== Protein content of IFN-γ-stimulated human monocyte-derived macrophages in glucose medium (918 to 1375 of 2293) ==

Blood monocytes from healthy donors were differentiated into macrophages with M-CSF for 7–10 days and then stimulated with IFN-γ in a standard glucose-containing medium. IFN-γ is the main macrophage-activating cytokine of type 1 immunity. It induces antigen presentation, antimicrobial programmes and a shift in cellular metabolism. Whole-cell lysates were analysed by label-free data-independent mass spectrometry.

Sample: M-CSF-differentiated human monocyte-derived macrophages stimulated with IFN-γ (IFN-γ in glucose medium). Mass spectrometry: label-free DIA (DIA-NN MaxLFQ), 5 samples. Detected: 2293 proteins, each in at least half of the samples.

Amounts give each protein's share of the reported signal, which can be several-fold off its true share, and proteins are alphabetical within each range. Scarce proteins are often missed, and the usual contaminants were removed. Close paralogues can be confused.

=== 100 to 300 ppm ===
gene,protein name
ABI3,ABI gene family member 3
ACADS,"Short-chain specific acyl-CoA dehydrogenase, mitochondrial"
ACAN,Aggrecan core protein
ACAP2,"Arf-GAP with coiled-coil, ANK repeat and PH domain-containing protein 2"
ACOT13,Acyl-coenzyme A thioesterase 13
ACOT8,Acyl-coenzyme A thioesterase 8
ACSL3,Fatty acid CoA ligase Acsl3
ACSL4,Long-chain-fatty-acid--CoA ligase 4
ADA,Adenosine deaminase
ADAM10,Disintegrin and metalloproteinase domain-containing protein 10
ADH5,Alcohol dehydrogenase class-3
ADK,Adenosine kinase
AGPAT5,1-acyl-sn-glycerol-3-phosphate acyltransferase epsilon
AGPS,"Alkyldihydroxyacetonephosphate synthase, peroxisomal"
AHCYL1,S-adenosylhomocysteine hydrolase-like protein 1
AK3,"GTP:AMP phosphotransferase AK3, mitochondrial"
ALDH3B1,Aldehyde dehydrogenase family 3 member B1
ALDH6A1,"Methylmalonate-semialdehyde/malonate-semialdehyde dehydrogenase [acylating], mitochondrial"
ALYREF,THO complex subunit 4
ANO6,Anoctamin-6
AP2B1,AP-2 complex subunit beta
AP3M1,AP-3 complex subunit mu-1
APOBR,Apolipoprotein B receptor
ARGLU1,Arginine and glutamate-rich protein 1
ARHGAP4,Rho GTPase-activating protein 4
ARHGAP45,Rho GTPase-activating protein 45
ARHGEF2,Rho guanine nucleotide exchange factor 2
ATAD1,Outer mitochondrial transmembrane helix translocase
ATP13A1,Endoplasmic reticulum transmembrane helix translocase
BCLAF1,Bcl-2-associated transcription factor 1
BIN2,Bridging integrator 2
BLVRA,Biliverdin reductase A
BST2,Bone marrow stromal antigen 2
C8orf82,UPF0598 protein C8orf82
CAMK2B/CAMK2G,Calcium/calmodulin-dependent protein kinase type II subunit beta
CAPN1,Calpain-1 catalytic subunit
CARD19,Caspase recruitment domain-containing protein 19
CARS2,"Probable cysteine--tRNA ligase, mitochondrial"
CBFB,Core-binding factor subunit beta
CCDC22,Coiled-coil domain-containing protein 22
CCS,Copper chaperone for superoxide dismutase
CCT8,T-complex protein 1 subunit theta
CD33,Myeloid cell surface antigen CD33
CD86,T-lymphocyte activation antigen CD86
CDH11,Cadherin-11
CERS6,Ceramide synthase 6
CHMP1B,Charged multivesicular body protein 1b
CILP2,Cartilage intermediate layer protein 2
CLPB,Mitochondrial disaggregase
COASY,Bifunctional coenzyme A synthase
COL15A1,Collagen alpha-1(XV) chain
COL4A1,Collagen alpha-1(IV) chain
COL5A2,Collagen alpha-2(V) chain
COL6A3,Collagen alpha-3(VI) chain
COLEC12,Collectin-12
COQ5,"2-methoxy-6-polyprenyl-1,4-benzoquinol methylase, mitochondrial"
COQ6,"Ubiquinone biosynthesis monooxygenase COQ6, mitochondrial"
COX6A1,"Cytochrome c oxidase subunit 6A1, mitochondrial"
CPQ,Carboxypeptidase Q
CRYZ,Quinone oxidoreductase
CYB5R3,NADH-cytochrome b5 reductase 3
DAGLB,Diacylglycerol lipase-beta
DCTN1,Dynactin subunit 1
DCXR,L-xylulose reductase
DDAH2,Putative hydrolase DDAH2
DDB1,DNA damage-binding protein 1
DEK,Protein DEK
DHCR24,Delta(24)-sterol reductase
DHX15,ATP-dependent RNA helicase DHX15
DLAT,"Dihydrolipoyllysine-residue acetyltransferase component of pyruvate dehydrogenase complex, mitochondrial"
DNAJA2,DnaJ homolog subfamily A member 2
DOK2,Docking protein 2
DPM1,Dolichol-phosphate mannosyltransferase subunit 1
DTYMK,Thymidylate kinase
ECHS1,"Enoyl-CoA hydratase, mitochondrial"
EDC4,Enhancer of mRNA-decapping protein 4
EEPD1,Endonuclease/exonuclease/phosphatase family domain-containing protein 1
EFEMP2,EGF-containing fibulin-like extracellular matrix protein 2
EGFR,Epidermal growth factor receptor
EHBP1L1,EH domain-binding protein 1-like protein 1
EIF3CL/EIF3C,Eukaryotic translation initiation factor 3 subunit C-like protein
EIF3D,Eukaryotic translation initiation factor 3 subunit D
EIF3E,Eukaryotic translation initiation factor 3 subunit E
EIF3I,Eukaryotic translation initiation factor 3 subunit I
EIF4G1,Eukaryotic translation initiation factor 4 gamma 1
EPB41L3,Band 4.1-like protein 3
ERLIN2,Erlin-2
ESYT2,Extended synaptotagmin-2
ETFDH,"Electron transfer flavoprotein-ubiquinone oxidoreductase, mitochondrial"
FAM162A,Protein FAM162A
FAM20C,Extracellular serine/threonine protein kinase FAM20C
FAM3C,Protein FAM3C
FDXR,"NADPH:adrenodoxin oxidoreductase, mitochondrial"
FECH,"Ferrochelatase, mitochondrial"
FGR,Tyrosine-protein kinase Fgr
FLII,Protein flightless-1 homolog
FSTL1,Follistatin-related protein 1
FUBP1,Far upstream element-binding protein 1
FUCA2,Plasma alpha-L-fucosidase
FXR1,RNA-binding protein FXR1
FYB1,FYN-binding protein 1
GALM,Galactose mutarotase
GBE1,"1,4-alpha-glucan-branching enzyme"
GBP4,Guanylate-binding protein 4
GCA,Grancalcin
GDI1,Rab GDP dissociation inhibitor alpha
GGH,Gamma-glutamyl hydrolase
GHDC,GH3 domain-containing protein
GIMAP4,GTPase IMAP family member 4
GLA,Alpha-galactosidase A
GMFB,Glia maturation factor beta
GOLGA2,Golgin subfamily A member 2
GOLIM4,Golgi integral membrane protein 4
GPD2,"Glycerol-3-phosphate dehydrogenase, mitochondrial"
GRHPR,Glyoxylate reductase/hydroxypyruvate reductase
GSPT1,Eukaryotic peptide chain release factor GTP-binding subunit ERF3A
H2AC4/H2AC7/H2AC25,Histone H2A type 1-B/E
HK2,Hexokinase-2
HLA-DPA1,"HLA class II histocompatibility antigen, DP alpha 1 chain"
HMGCL,"Hydroxymethylglutaryl-CoA lyase, mitochondrial"
HMOX2,Heme oxygenase 2
HNRNPA3,Heterogeneous nuclear ribonucleoprotein A3
HNRNPF,Heterogeneous nuclear ribonucleoprotein F
HNRNPH3,Heterogeneous nuclear ribonucleoprotein H3
HSD17B11,Estradiol 17-beta-dehydrogenase 11
HSPA4,Heat shock 70 kDa protein 4
HSPG2,Basement membrane-specific heparan sulfate proteoglycan core protein
IARS2,"Isoleucine--tRNA ligase, mitochondrial"
IGFBP3,Insulin-like growth factor-binding protein 3
ILF3,Interleukin enhancer-binding factor 3
ILVBL,2-hydroxyacyl-CoA lyase 2
INPP5D,"Phosphatidylinositol 3,4,5-trisphosphate 5-phosphatase 1"
ISG15,Ubiquitin-like protein ISG15
ITGAL,Integrin alpha-L
ITGB5,Integrin beta-5
ITPR2,"Inositol 1,4,5-trisphosphate-gated calcium channel ITPR2"
LAMB1,Laminin subunit beta-1
LGMN,Legumain
LILRB1,Leukocyte immunoglobulin-like receptor subfamily B member 1
LIMS1/LIMS2,LIM and senescent cell antigen-like-containing domain protein 1
LMF2,Lipase maturation factor 2
LRRC25,Leucine-rich repeat-containing protein 25
LRRC47,Leucine-rich repeat-containing protein 47
LSM4,U6 snRNA-associated Sm-like protein LSm4
MAT2A,S-adenosylmethionine synthase isoform type-2
MATR3,Matrin-3
MBNL1,Muscleblind-like protein 1
MCCC1,"Methylcrotonoyl-CoA carboxylase subunit alpha, mitochondrial"
MECR,"Enoyl-[acyl-carrier-protein] reductase, mitochondrial"
MESD,LRP chaperone MESD
MET,Hepatocyte growth factor receptor
MGAT1,"Alpha-1,3-mannosyl-glycoprotein 2-beta-N-acetylglucosaminyltransferase"
MIA2,Melanoma inhibitory activity protein 2
MIX23,Protein MIX23
MPO,Myeloperoxidase
MPP1,55 kDa erythrocyte membrane protein
MRPL39,Large ribosomal subunit protein mL39
MRPL45,Large ribosomal subunit protein mL45
MRPL48,Large ribosomal subunit protein mL48
MRPS22,Small ribosomal subunit protein mS22
MSR1,Macrophage scavenger receptor types I and II
MTA2,Metastasis-associated protein MTA2
MYG1,MYG1 exonuclease
NARS1,"Asparagine--tRNA ligase, cytoplasmic"
NBAS,NBAS subunit of NRZ tethering complex
NCKAP1L,Nck-associated protein 1-like
NCSTN,Nicastrin
NDUFA10,"NADH dehydrogenase [ubiquinone] 1 alpha subcomplex subunit 10, mitochondrial"
NDUFA6,NADH dehydrogenase [ubiquinone] 1 alpha subcomplex subunit 6
NDUFA8,NADH dehydrogenase [ubiquinone] 1 alpha subcomplex subunit 8
NDUFS3,"NADH dehydrogenase [ubiquinone] iron-sulfur protein 3, mitochondrial"
NDUFS5,NADH dehydrogenase [ubiquinone] iron-sulfur protein 5
NELL2,Protein kinase C-binding protein NELL2
NFKB1,Nuclear factor NF-kappa-B p105 subunit
NIBAN1,Protein Niban 1
NID1,Nidogen-1
NINJ1,Ninjurin-1
NIPSNAP1,Protein NipSnap homolog 1
NLN,"Neurolysin, mitochondrial"
NOTCH2,Neurogenic locus notch homolog protein 2
NPC1,NPC intracellular cholesterol transporter 1
NRAS,GTPase NRas
NRP1,Neuropilin-1
NUCB2,Nucleobindin-2
NUP107,Nuclear pore complex protein Nup107
NUP210,Nuclear pore membrane glycoprotein 210
NUP62,Nuclear pore glycoprotein p62
NUP93,Nuclear pore complex protein Nup93
OGN,Mimecan
OSTF1,Osteoclast-stimulating factor 1
OTULINL,Inactive ubiquitin thioesterase OTULINL
P4HA1,Prolyl 4-hydroxylase subunit alpha-1
PACSIN2,Protein kinase C and casein kinase substrate in neurons protein 2
PAFAH1B2,Platelet-activating factor acetylhydrolase IB subunit alpha2
PDE12,"2',5'-phosphodiesterase 12"
PDHX,"Pyruvate dehydrogenase protein X component, mitochondrial"
PECAM1,Platelet endothelial cell adhesion molecule
PFKL,"ATP-dependent 6-phosphofructokinase, liver type"
PGLS,6-phosphogluconolactonase
PGRMC1,Membrane-associated progesterone receptor component 1
PGRMC2,Membrane-associated progesterone receptor component 2
PLEK,Pleckstrin
PLXDC2,Plexin domain-containing protein 2
PLXNB2,Plexin-B2
PNKD,Probable thioesterase PNKD
PNPT1,"Polyribonucleotide nucleotidyltransferase 1, mitochondrial"
POLR2A,DNA-directed RNA polymerase II subunit RPB1
PPIF,"Peptidyl-prolyl cis-trans isomerase F, mitochondrial"
PRKCB,Protein kinase C beta type
PRKCD,Protein kinase C delta type
PRKDC,DNA-dependent protein kinase catalytic subunit
PRMT5,Protein arginine N-methyltransferase 5
PRPF6,Pre-mRNA-processing factor 6
PSMB6,Proteasome subunit beta type-6
PSMB8,Proteasome subunit beta type-8
PSMC1,26S proteasome regulatory subunit 4
PSMD13,26S proteasome non-ATPase regulatory subunit 13
PSMD14,26S proteasome non-ATPase regulatory subunit 14
PSMD7,26S proteasome non-ATPase regulatory subunit 7
PTPN12,Tyrosine-protein phosphatase non-receptor type 12
PTPRE,Receptor-type tyrosine-protein phosphatase epsilon
PTPRJ,Receptor-type tyrosine-protein phosphatase eta
PTPRM,Receptor-type tyrosine-protein phosphatase mu
PYGB,"Glycogen phosphorylase, brain form"
QARS1,Glutamine--tRNA ligase
RBM3,RNA-binding protein 3
RBMX,"RNA-binding motif protein, X chromosome"
RCC2,Protein RCC2
RFTN1,Raftlin
RHOT1,Mitochondrial Rho GTPase 1
RHOT2,Mitochondrial Rho GTPase 2
RNF13,E3 ubiquitin-protein ligase RNF13
RO60,RNA-binding protein RO60
RPL13,Large ribosomal subunit protein eL13
RPL17,Large ribosomal subunit protein uL22
RPL23,Large ribosomal subunit protein uL14
RPL23A,Large ribosomal subunit protein uL23
RPL24,Large ribosomal subunit protein eL24
RPL35,Large ribosomal subunit protein uL29
RPL5,Large ribosomal subunit protein uL18
RPL9,Large ribosomal subunit protein uL6
RPS14,Small ribosomal subunit protein uS11
RPS18,Small ribosomal subunit protein uS13
RPS2,Small ribosomal subunit protein uS5
RPS24,Small ribosomal subunit protein eS24
RPS27A,Ubiquitin-ribosomal protein eS31 fusion protein
RRAGA,Ras-related GTP-binding protein A
RSAD2,S-adenosylmethionine-dependent nucleotide dehydratase RSAD2
RUVBL2,RuvB-like 2
SAR1B,Small COPII coat GTPase SAR1B
SCARB2,Lysosome membrane protein 2
SCCPDH,Saccharopine dehydrogenase-like oxidoreductase
SEC61B,Protein transport protein Sec61 subunit beta
SEC62,Translocation protein SEC62
SEL1L,Protein sel-1 homolog 1
SEPTIN9,Septin-9
SH3BP1,SH3 domain-binding protein 1
SHMT1,"Serine hydroxymethyltransferase, cytosolic"
SLC27A1,Long-chain fatty acid transport protein 1
SLC2A6,"Solute carrier family 2, facilitated glucose transporter member 6"
SNRPD3,Small nuclear ribonucleoprotein Sm D3
SNX18,Sorting nexin-18
SNX5,Sorting nexin-5
SNX6,Sorting nexin-6
SRPRB,Signal recognition particle receptor subunit beta
SRRM2,Serine/arginine repetitive matrix protein 2
SRRT,Serrate RNA effector molecule homolog
SRSF4,Serine/arginine-rich splicing factor 4
SRSF9,Serine/arginine-rich splicing factor 9
STAT5A,Signal transducer and activator of transcription 5A
STK10,Serine/threonine-protein kinase 10
STMN1,Stathmin
SUMF2,Inactive C-alpha-formylglycine-generating enzyme 2
TAF15,TATA-binding protein-associated factor 2N
TAP1,Antigen peptide transporter 1
TEX264,Testis-expressed protein 264
TFAM,"Transcription factor A, mitochondrial"
THEMIS2,Protein THEMIS2
THRAP3,Thyroid hormone receptor-associated protein 3
TIMM13,Mitochondrial import inner membrane translocase subunit Tim13
TKFC,Triokinase/FMN cyclase
TMEM11,"Transmembrane protein 11, mitochondrial"
TNFAIP8L2,Tumor necrosis factor alpha-induced protein 8-like protein 2
TNS3,Tensin-3
TOLLIP,Toll-interacting protein
TOMM70,Mitochondrial import receptor subunit TOM70
TPP2,Tripeptidyl-peptidase 2
TRAFD1,TRAF-type zinc finger domain-containing protein 1
TRAP1,"Heat shock protein 75 kDa, mitochondrial"
TRAPPC1,Trafficking protein particle complex subunit 1
TRAPPC3,Trafficking protein particle complex subunit 3
TTLL12,Tubulin--tyrosine ligase-like protein 12
TUBB2A,Tubulin beta-2A chain
UBA6,Ubiquitin-like modifier-activating enzyme 6
UBQLN4/UBQLN1,Ubiquilin-4
UFD1,Ubiquitin recognition factor in ER-associated degradation protein 1
UFSP2,Ufm1-specific protease 2
UGP2,UTP--glucose-1-phosphate uridylyltransferase
VAV1,Proto-oncogene vav
VPS13C,Intermembrane lipid transfer protein VPS13C
WIPF1,WAS/WASL-interacting protein family member 1
XPO1,Exportin-1
YARS1,"Tyrosine--tRNA ligase, cytoplasmic"
ZFPL1,Zinc finger protein-like 1
ZMPSTE24,CAAX prenyl protease 1 homolog

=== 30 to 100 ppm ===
gene name,protein
AARS2,"Alanine--tRNA ligase, mitochondrial"
ABCD1,ATP-binding cassette sub-family D member 1
ABHD10,"Palmitoyl-protein thioesterase ABHD10, mitochondrial"
ACO1,Cytoplasmic aconitate hydratase
ACSF2,"Medium-chain acyl-CoA ligase ACSF2, mitochondrial"
ACSF3,"Malonate--CoA ligase ACSF3, mitochondrial"
ACTL6A,Actin-like protein 6A
AHSA1,Activator of 90 kDa heat shock protein ATPase homolog 1
ALDH3A2,Aldehyde dehydrogenase family 3 member A2
AMDHD2,N-acetylglucosamine-6-phosphate deacetylase
AMPD3,AMP deaminase 3
APPL1,DCC-interacting protein 13-alpha
ARHGAP1,Rho GTPase-activating protein 1
ATL2,Atlastin-2
B3GAT3,Galactosylgalactosylxylosylprotein 3-beta-glucuronosyltransferase 3
CAPNS1,Calpain small subunit 1
CD84,SLAM family member 5
CDC37,Hsp90 co-chaperone Cdc37
CELF2,CUGBP Elav-like family member 2
CFD,Complement factor D
CHD4,Chromodomain-helicase-DNA-binding protein 4
CLN6,Ceroid-lipofuscinosis neuronal protein 6
COL9A1,Collagen alpha-1(IX) chain
COX20,"Cytochrome c oxidase assembly protein COX20, mitochondrial"
CTBP1,C-terminal-binding protein 1
CTHRC1,Collagen triple helix repeat-containing protein 1
CYP1B1,Cytochrome P450 1B1
CYP2S1,Cytochrome P450 2S1
DAG1,Dystroglycan 1
DDX19A/DDX19B,ATP-dependent RNA helicase DDX19A
DNAJC11,DnaJ homolog subfamily C member 11
DNAJC13,DnaJ homolog subfamily C member 13
DOK3,Docking protein 3
DUT,"Deoxyuridine 5'-triphosphate nucleotidohydrolase, mitochondrial"
EHD1,EH domain-containing protein 1
EIF4E,Eukaryotic translation initiation factor 4E
EIF5,Eukaryotic translation initiation factor 5
ELMO1,Engulfment and cell motility protein 1
ELMO2,Engulfment and cell motility protein 2
FABP5,Fatty acid-binding protein 5
FAM136A,Protein FAM136A
FARSB,Phenylalanine--tRNA ligase beta subunit
FKBP15,FK506-binding protein 15
FUBP3,Far upstream element-binding protein 3
GCLC,Glutamate--cysteine ligase catalytic subunit
GLIPR2,Golgi-associated plant pathogenesis-related protein 1
GLUL,Glutamine synthetase
GRAMD4,GRAM domain-containing protein 4
GTF2I,General transcription factor II-I
HIBCH,"3-hydroxyisobutyryl-CoA hydrolase, mitochondrial"
HLA-F,"HLA class I histocompatibility antigen, alpha chain F"
HP1BP3,Heterochromatin protein 1-binding protein 3
HS1BP3,HCLS1-binding protein 3
HSPB1,Heat shock protein beta-1
HVCN1,Voltage-gated hydrogen channel 1
IDH3B,"Isocitrate dehydrogenase [NAD] subunit beta, mitochondrial"
IGFBP5,Insulin-like growth factor-binding protein 5
KCNAB2,Voltage-gated potassium channel subunit beta-2
KYAT3,Kynurenine--oxoglutarate transaminase 3
LUC7L2,Putative RNA-binding protein Luc7-like 2
MAN2B2,Epididymis-specific alpha-mannosidase
MMP9,Matrix metalloproteinase-9
MPC1,Mitochondrial pyruvate carrier 1
MPST,3-mercaptopyruvate sulfurtransferase
MRPL15,Large ribosomal subunit protein uL15m
MRPL18,Large ribosomal subunit protein uL18m
MRPL24,Large ribosomal subunit protein uL24m
MRPL38,Large ribosomal subunit protein mL38
MRPL4,Large ribosomal subunit protein uL4m
MRPS18B,Small ribosomal subunit protein mS40
MRPS5,Small ribosomal subunit protein uS5m
NADK,NAD kinase
NAGPA,N-acetylglucosamine-1-phosphodiester alpha-N-acetylglucosaminidase
NAPA,Alpha-soluble NSF attachment protein
NAPG,Gamma-soluble NSF attachment protein
NAPRT,Nicotinate phosphoribosyltransferase
NDUFB5,"NADH dehydrogenase [ubiquinone] 1 beta subcomplex subunit 5, mitochondrial"
NDUFB9,NADH dehydrogenase [ubiquinone] 1 beta subcomplex subunit 9
NDUFS8,"NADH dehydrogenase [ubiquinone] iron-sulfur protein 8, mitochondrial"
NDUFV2,"NADH dehydrogenase [ubiquinone] flavoprotein 2, mitochondrial"
NECTIN2,Nectin-2
NOP10,H/ACA ribonucleoprotein complex subunit 3
NPEPPS,Puromycin-sensitive aminopeptidase
NUMA1,Nuclear mitotic apparatus protein 1
NUP50,Nuclear pore complex protein Nup50
OGFR,Opioid growth factor receptor
PAICS,Bifunctional phosphoribosylaminoimidazole carboxylase/phosphoribosylaminoimidazole succinocarboxamide synthetase
PAK2,Serine/threonine-protein kinase PAK 2
PCCA,"Propionyl-CoA carboxylase alpha chain, mitochondrial"
PDXDC1,Pyridoxal-dependent decarboxylase domain-containing protein 1
PEF1,Peflin
PEX11B,Peroxisomal membrane protein 11B
PEX16,Peroxisomal membrane protein PEX16
PI4KA,Phosphatidylinositol 4-kinase alpha
PICALM,Phosphatidylinositol-binding clathrin assembly protein
PITRM1,"Presequence protease, mitochondrial"
POLR2B,DNA-directed RNA polymerase II subunit RPB2
PPP1R9B,Neurabin-2
PPP2CB/PPP2CA,Serine/threonine-protein phosphatase 2A catalytic subunit beta isoform
PPP3CB,Serine/threonine-protein phosphatase 2B catalytic subunit beta isoform
PPP6C,Serine/threonine-protein phosphatase 6 catalytic subunit
PRPF19,Pre-mRNA-processing factor 19
PRPF8,Pre-mRNA-processing-splicing factor 8
PSMB10,Proteasome subunit beta type-10
PSMC3,26S proteasome regulatory subunit 6A
PSMC4,26S proteasome regulatory subunit 6B
PSMD6,26S proteasome non-ATPase regulatory subunit 6
PSTPIP1,Proline-serine-threonine phosphatase-interacting protein 1
PUF60,Poly(U)-binding-splicing factor PUF60
RAB9A,Ras-related protein Rab-9A
RBBP4/RBBP7,Histone-binding protein RBBP4
RPL19,Large ribosomal subunit protein eL19
RPL34,Large ribosomal subunit protein eL34
RPL37A,Large ribosomal subunit protein eL43
RPL6,Large ribosomal subunit protein eL6
RTN3,Reticulon-3
S100A6,Protein S100-A6
SARS1,"Serine--tRNA ligase, cytoplasmic"
SEC31A,Protein transport protein Sec31A
SEPTIN6,Septin-6
SF3B1,Splicing factor 3B subunit 1
SMARCA5,SWI/SNF-related matrix-associated actin-dependent regulator of chromatin subfamily A member 5
SMC3,Structural maintenance of chromosomes protein 3
SMU1,WD40 repeat-containing protein SMU1
SNRNP70,U1 small nuclear ribonucleoprotein 70 kDa
SNX27,Sorting nexin-27
SSB,Lupus La protein
STIM1,Stromal interaction molecule 1
SYNGR2,Synaptogyrin-2
SYNJ2BP,Synaptojanin-2-binding protein
TACO1,Translational activator of cytochrome c oxidase 1
TBCB,Tubulin-folding cofactor B
TG,Thyroglobulin
TIMM9,Mitochondrial import inner membrane translocase subunit Tim9
TK2,"Thymidine kinase 2, mitochondrial"
TNC,Tenascin
TOM1,Target of Myb1 membrane trafficking protein
TOP1,DNA topoisomerase 1
TOR1AIP2,Torsin-1A-interacting protein 2
TSN,Translin
TUBB6,Tubulin beta-6 chain
TXNRD1,"Thioredoxin reductase 1, cytoplasmic"
TXNRD2,"Thioredoxin reductase 2, mitochondrial"
UAP1L1,UDP-N-acetylhexosamine pyrophosphorylase-like protein 1
UBA2,SUMO-activating enzyme subunit 2
UBE2N,Ubiquitin-conjugating enzyme E2 N
UPF1,Regulator of nonsense transcripts 1
VAMP3,Vesicle-associated membrane protein 3
VARS1,Valine--tRNA ligase
VPS26A,Vacuolar protein sorting-associated protein 26A
VWF,von Willebrand factor
YIF1B,Protein YIF1B
YWHAH,14-3-3 protein eta